## ABC transporter CDR4 (NCU05591) in Neurospora crassa

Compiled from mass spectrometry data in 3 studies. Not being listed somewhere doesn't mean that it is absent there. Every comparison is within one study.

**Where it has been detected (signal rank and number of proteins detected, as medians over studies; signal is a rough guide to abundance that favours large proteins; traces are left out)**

- mycelium	no. 510 of 3600 (1 study)
- conidia	no. 1000 of 3600 (1 study)
- cultured cells	no. 1700 of 3200 (2 studies, 1600 to 1800)